**LOC100779976 (Histidine kinase/HSP90-like ATPase domain-containing protein), Glycine max**

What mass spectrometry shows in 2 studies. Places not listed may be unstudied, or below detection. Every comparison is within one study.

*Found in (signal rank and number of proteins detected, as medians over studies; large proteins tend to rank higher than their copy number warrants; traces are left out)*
- root | rank 72 of 5500 (1 study)
- tofu | rank 200 of 1300 (1 study)
- tempeh (microbial community with Glycine max) | rank 200 of 1100 (1 study)
- miso (microbial community with Glycine max) | rank 330 of 1200 (1 study)